Title: F-actin-capping protein subunit beta (acp2) in Schizosaccharomyces pombe [Q9HGP5]

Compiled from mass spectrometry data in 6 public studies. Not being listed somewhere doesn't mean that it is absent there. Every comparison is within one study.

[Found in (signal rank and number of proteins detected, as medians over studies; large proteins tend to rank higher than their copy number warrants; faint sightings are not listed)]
• cultured cells | no. 510 of 1800 (4 studies, 400 to 600)

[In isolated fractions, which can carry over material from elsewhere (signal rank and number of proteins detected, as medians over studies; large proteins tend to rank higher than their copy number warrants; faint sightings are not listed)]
• cultured cells, culture medium | no. 400 of 2800 (1 study)

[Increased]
• Schizosaccharomyces pombe whole-cell lysates; phosphate-free medium for 4 h vs before starvation: 1.3x
• Schizosaccharomyces pombe whole-cell lysates; phosphate-free medium for 8 h vs before starvation: 1.5x
• Schizosaccharomyces pombe whole-cell lysates; phosphate-free medium for 12 h vs before starvation: 1.5x
• Schizosaccharomyces pombe whole-cell lysates; phosphate-free medium for 24 h vs before starvation: 1.4x
• culture medium of Schizosaccharomyces pombe cells grown in defined synthetic medium for 12 h; phosphate starvation for 12 h vs phosphate-replete medium: 3.4x (n=3)